**Proteins of human post-mortem retina (inferior macula) preserved 12 hours after death (rows 1–320 of 6098)**

Retinas from deceased human donors were sampled with a punch taken just below the fovea, from eyes kept cold in moist chambers and frozen 12 hours after death. The study asked whether extending the time from death to preservation harms the molecular content of donor retinas used for research. Proteins were digested, and the peptides were labelled with tandem mass tags and measured by mass spectrometry.

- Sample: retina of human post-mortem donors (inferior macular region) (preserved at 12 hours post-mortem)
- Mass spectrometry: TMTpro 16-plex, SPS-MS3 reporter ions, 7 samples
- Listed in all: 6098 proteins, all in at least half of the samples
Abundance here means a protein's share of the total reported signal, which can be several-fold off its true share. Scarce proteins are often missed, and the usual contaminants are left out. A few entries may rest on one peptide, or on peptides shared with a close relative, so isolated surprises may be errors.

| rank | gene name | abundance (%) |
| --- | --- | --- |
| 1 | GAPDH | 3.3 |
| 2 | H4C1 | 2.4 |
| 3 | CKB | 2 |
| 4 | ENO1 | 1.6 |
| 5 | PKM | 1.5 |
| 6 | SAG | 1.3 |
| 7 | TUBA1C | 1 |
| 8 | RBP3 | 0.99 |
| 9 | PGK1 | 0.83 |
| 10 | TALDO1 | 0.71 |
| 11 | VIM | 0.63 |
| 12 | SPTAN1 | 0.63 |
| 13 | ENO2 | 0.55 |
| 14 | TPI1 | 0.5 |
| 15 | LDHA | 0.49 |
| 16 | MAP1B | 0.49 |
| 17 | CLTC | 0.49 |
| 18 | ALDOC | 0.44 |
| 19 | ATP5F1A | 0.43 |
| 20 | DYNC1H1 | 0.42 |
| 21 | CA2 | 0.41 |
| 22 | RHO | 0.41 |
| 23 | CRABP1 | 0.39 |
| 24 | RLBP1 | 0.38 |
| 25 | VDAC1 | 0.38 |
| 26 | SPTBN1 | 0.37 |
| 27 | HSPA8 | 0.33 |
| 28 | DPYSL2 | 0.33 |
| 29 | EPB41L2 | 0.32 |
| 30 | PYGL | 0.31 |
| 31 | HBA1 | 0.3 |
| 32 | PRKDC | 0.3 |
| 33 | GOT2 | 0.29 |
| 34 | ALDOA | 0.29 |
| 35 | ATP5F1B | 0.29 |
| 36 | NCAM1 | 0.28 |
| 37 | GPI | 0.28 |
| 38 | CRYAA | 0.28 |
| 39 | HNRNPU | 0.27 |
| 40 | PGAM1 | 0.27 |
| 41 | ATP1A3 | 0.27 |
| 42 | HSP90AA1 | 0.26 |
| 43 | PARK7 | 0.25 |
| 44 | RCVRN | 0.25 |
| 45 | YWHAE | 0.24 |
| 46 | TKT | 0.24 |
| 47 | PRDX1 | 0.23 |
| 48 | RPS27A | 0.23 |
| 49 | SOD1 | 0.23 |
| 50 | NSF | 0.23 |
| 51 | AGL | 0.22 |
| 52 | GLUL | 0.22 |
| 53 | PPIA | 0.22 |
| 54 | PGM2 | 0.22 |
| 55 | MAP4 | 0.22 |
| 56 | ALDH9A1 | 0.21 |
| 57 | HMGA1 | 0.21 |
| 58 | ACTB | 0.21 |
| 59 | STXBP1 | 0.21 |
| 60 | CRMP1 | 0.21 |
| 61 | RTN4 | 0.21 |
| 62 | CCT8 | 0.2 |
| 63 | HK1 | 0.2 |
| 64 | GNAO1 | 0.2 |
| 65 | DPYSL3 | 0.2 |
| 66 | GNAT1 | 0.2 |
| 67 | MAP2 | 0.19 |
| 68 | TF | 0.19 |
| 69 | HSPD1 | 0.19 |
| 70 | GNB1 | 0.19 |
| 71 | VDAC2 | 0.19 |
| 72 | PYGB | 0.19 |
| 73 | HSPA9 | 0.19 |
| 74 | PFKM | 0.19 |
| 75 | PLEC | 0.18 |
| 76 | HNRNPL | 0.18 |
| 77 | PDC | 0.17 |
| 78 | TUBB4B | 0.17 |
| 79 | PRPH2 | 0.17 |
| 80 | ANXA6 | 0.17 |
| 81 | PEBP1 | 0.17 |
| 82 | ARR3 | 0.17 |
| 83 | TCP1 | 0.16 |
| 84 | ESD | 0.16 |
| 85 | CNDP2 | 0.16 |
| 86 | HBB | 0.16 |
| 87 | HMGB2 | 0.16 |
| 88 | LMNB2 | 0.16 |
| 89 | EEF1A1 | 0.16 |
| 90 | XRCC5 | 0.16 |
| 91 | HNRNPA2B1 | 0.15 |
| 92 | HSPA1A | 0.15 |
| 93 | DDX1 | 0.15 |
| 94 | ACO2 | 0.15 |
| 95 | ATP6V1A | 0.15 |
| 96 | PDE6A | 0.15 |
| 97 | PFN1 | 0.15 |
| 98 | MACROH2A1 | 0.15 |
| 99 | CANX | 0.15 |
| 100 | CKMT1A | 0.15 |
| 101 | DDAH1 | 0.14 |
| 102 | PRDX6 | 0.14 |
| 103 | XRCC6 | 0.14 |
| 104 | NCL | 0.14 |
| 105 | SLC2A1 | 0.14 |
| 106 | MDH1 | 0.14 |
| 107 | CRYAB | 0.14 |
| 108 | HNRNPM | 0.14 |
| 109 | LDHB | 0.14 |
| 110 | TPP2 | 0.14 |
| 111 | LRPPRC | 0.14 |
| 112 | CRYM | 0.13 |
| 113 | HSP90B1 | 0.13 |
| 114 | CADM1 | 0.13 |
| 115 | ANXA5 | 0.13 |
| 116 | HSPA5 | 0.13 |
| 117 | SYT1 | 0.13 |
| 118 | PFKP | 0.13 |
| 119 | PPA1 | 0.13 |
| 120 | CTSD | 0.13 |
| 121 | PGD | 0.13 |
| 122 | FH | 0.13 |
| 123 | GFAP | 0.13 |
| 124 | HSPA4 | 0.13 |
| 125 | ATP1A1 | 0.13 |
| 126 | SCRN1 | 0.12 |
| 127 | STMN1 | 0.12 |
| 128 | AKAP12 | 0.12 |
| 129 | CAND1 | 0.12 |
| 130 | AHNAK | 0.12 |
| 131 | ANP32A | 0.12 |
| 132 | GANAB | 0.12 |
| 133 | IMPG1 | 0.12 |
| 134 | PRPF8 | 0.12 |
| 135 | PARP1 | 0.12 |
| 136 | SERPINA1 | 0.12 |
| 137 | CCT3 | 0.12 |
| 138 | DPYSL4 | 0.12 |
| 139 | DHX9 | 0.12 |
| 140 | UBA1 | 0.12 |
| 141 | HP1BP3 | 0.12 |
| 142 | CCT5 | 0.12 |
| 143 | PRDX2 | 0.12 |
| 144 | EEF2 | 0.12 |
| 145 | AARS1 | 0.12 |
| 146 | MACF1 | 0.12 |
| 147 | DPYSL5 | 0.12 |
| 148 | MDH2 | 0.11 |
| 149 | IMPG2 | 0.11 |
| 150 | STIP1 | 0.11 |
| 151 | CFL1 | 0.11 |
| 152 | GSTP1 | 0.11 |
| 153 | VCP | 0.11 |
| 154 | CS | 0.11 |
| 155 | ATP6V1B2 | 0.11 |
| 156 | CCT7 | 0.11 |
| 157 | NME1 | 0.11 |
| 158 | GSN | 0.11 |
| 159 | GUK1 | 0.11 |
| 160 | SLC25A3 | 0.11 |
| 161 | CAP1 | 0.11 |
| 162 | ABCA4 | 0.1 |
| 163 | ANK2 | 0.1 |
| 164 | LMNB1 | 0.1 |
| 165 | NPEPPS | 0.1 |
| 166 | SNRNP200 | 0.1 |
| 167 | CCT2 | 0.1 |
| 168 | IMMT | 0.1 |
| 169 | CROCC | 0.099 |
| 170 | NEFL | 0.098 |
| 171 | PDIA3 | 0.097 |
| 172 | GOT1 | 0.097 |
| 173 | HNRNPR | 0.097 |
| 174 | RAN | 0.097 |
| 175 | KTN1 | 0.097 |
| 176 | AHNAK2 | 0.097 |
| 177 | GDI1 | 0.097 |
| 178 | BSG | 0.096 |
| 179 | ATP6V1C1 | 0.096 |
| 180 | NONO | 0.096 |
| 181 | UBA6 | 0.096 |
| 182 | CCT6A | 0.095 |
| 183 | PACSIN1 | 0.095 |
| 184 | AIFM1 | 0.095 |
| 185 | MATR3 | 0.094 |
| 186 | RTCB | 0.094 |
| 187 | TUBB | 0.094 |
| 188 | UCHL1 | 0.094 |
| 189 | HNRNPK | 0.094 |
| 190 | ADH5 | 0.093 |
| 191 | MYO6 | 0.093 |
| 192 | ACLY | 0.092 |
| 193 | HMGB1 | 0.091 |
| 194 | PFKL | 0.09 |
| 195 | CALR | 0.09 |
| 196 | SFPQ | 0.089 |
| 197 | P4HB | 0.089 |
| 198 | SOD2 | 0.088 |
| 199 | NEFM | 0.088 |
| 200 | TOP2B | 0.088 |
| 201 | PNP | 0.088 |
| 202 | FSCN1 | 0.088 |
| 203 | GLUD1 | 0.087 |
| 204 | UQCRC1 | 0.087 |
| 205 | ATP5PO | 0.087 |
| 206 | APEX1 | 0.087 |
| 207 | A2M | 0.087 |
| 208 | MYH9 | 0.087 |
| 209 | EEF1G | 0.086 |
| 210 | ABAT | 0.086 |
| 211 | UQCRC2 | 0.085 |
| 212 | ATP5PD | 0.085 |
| 213 | LAP3 | 0.085 |
| 214 | NDUFS1 | 0.084 |
| 215 | EPB41L3 | 0.084 |
| 216 | FLNA | 0.084 |
| 217 | ME1 | 0.084 |
| 218 | COX4I1 | 0.084 |
| 219 | ILF3 | 0.084 |
| 220 | H3-3A | 0.083 |
| 221 | AIPL1 | 0.083 |
| 222 | CADPS | 0.081 |
| 223 | PGM1 | 0.08 |
| 224 | HNRNPA1 | 0.08 |
| 225 | LGALS1 | 0.079 |
| 226 | WDR1 | 0.079 |
| 227 | PDE6B | 0.077 |
| 228 | CCT4 | 0.077 |
| 229 | AHCY | 0.077 |
| 230 | YWHAZ | 0.076 |
| 231 | TOMM70 | 0.075 |
| 232 | PPP2R1A | 0.075 |
| 233 | XPO1 | 0.075 |
| 234 | TRIM28 | 0.075 |
| 235 | NNT | 0.074 |
| 236 | FABP7 | 0.074 |
| 237 | ROM1 | 0.074 |
| 238 | TUFM | 0.074 |
| 239 | GLOD4 | 0.074 |
| 240 | HSPA12A | 0.074 |
| 241 | FKBP4 | 0.073 |
| 242 | GLO1 | 0.073 |
| 243 | BASP1 | 0.073 |
| 244 | ATP5PB | 0.073 |
| 245 | ST13 | 0.073 |
| 246 | MYH10 | 0.073 |
| 247 | ETFA | 0.072 |
| 248 | HADHA | 0.072 |
| 249 | SSB | 0.071 |
| 250 | PCMT1 | 0.071 |
| 251 | PDCD6IP | 0.07 |
| 252 | RPS10 | 0.07 |
| 253 | RDH12 | 0.069 |
| 254 | H2AX | 0.069 |
| 255 | SLC25A4 | 0.069 |
| 256 | MYO5A | 0.069 |
| 257 | MECP2 | 0.068 |
| 258 | AK1 | 0.068 |
| 259 | ACTN4 | 0.068 |
| 260 | EPRS1 | 0.068 |
| 261 | TARS1 | 0.068 |
| 262 | DDB1 | 0.068 |
| 263 | MAP1A | 0.068 |
| 264 | VAT1L | 0.067 |
| 265 | GSTM3 | 0.067 |
| 266 | HSPA4L | 0.067 |
| 267 | MPP2 | 0.066 |
| 268 | SEPTIN7 | 0.066 |
| 269 | SF3B1 | 0.066 |
| 270 | DST | 0.065 |
| 271 | DNM1 | 0.065 |
| 272 | HNRNPUL2 | 0.065 |
| 273 | ALDH2 | 0.064 |
| 274 | QDPR | 0.064 |
| 275 | MT-CO2 | 0.064 |
| 276 | DARS1 | 0.064 |
| 277 | LTA4H | 0.064 |
| 278 | HYOU1 | 0.062 |
| 279 | NPM1 | 0.062 |
| 280 | DSTN | 0.062 |
| 281 | DLG4 | 0.06 |
| 282 | KPNB1 | 0.06 |
| 283 | ALDH7A1 | 0.06 |
| 284 | ATP6V1H | 0.06 |
| 285 | SPTBN2 | 0.06 |
| 286 | ALDH6A1 | 0.06 |
| 287 | AP2M1 | 0.06 |
| 288 | DDX39B | 0.06 |
| 289 | RPS23 | 0.06 |
| 290 | AP2B1 | 0.059 |
| 291 | SLC25A22 | 0.059 |
| 292 | NDUFS3 | 0.059 |
| 293 | SEPTIN4 | 0.059 |
| 294 | OGDH | 0.058 |
| 295 | ADD3 | 0.058 |
| 296 | CKAP4 | 0.058 |
| 297 | C4A | 0.057 |
| 298 | TUBB2A | 0.057 |
| 299 | SLC25A24 | 0.057 |
| 300 | DLD | 0.057 |
| 301 | RAP1GDS1 | 0.057 |
| 302 | ILF2 | 0.057 |
| 303 | RTN1 | 0.057 |
| 304 | PSMD1 | 0.057 |
| 305 | PSMD2 | 0.057 |
| 306 | PVALB | 0.057 |
| 307 | COX5B | 0.057 |
| 308 | MAP6 | 0.056 |
| 309 | INA | 0.056 |
| 310 | ERLIN2 | 0.056 |
| 311 | TXN | 0.056 |
| 312 | MSN | 0.056 |
| 313 | NDUFS2 | 0.056 |
| 314 | LONP1 | 0.055 |
| 315 | EPHX1 | 0.055 |
| 316 | YWHAG | 0.055 |
| 317 | ECHS1 | 0.055 |
| 318 | BCAP31 | 0.055 |
| 319 | PDHA1 | 0.055 |
| 320 | IDH1 | 0.055 |

Photoreceptor phototransduction proteins (S-arrestin, rhodopsin, recoverin) and retinoid carriers (the visual-cycle proteins RBP3 and RLBP1, and CRABP1) rank near the top, alongside many glycolytic enzymes such as GAPDH, enolases, pyruvate kinase and PGK1, reflecting the retina's heavy reliance on glycolysis. Hemoglobin alpha comes from blood retained in the tissue. Alpha-crystallin A is made in retina, but some may also come from lens.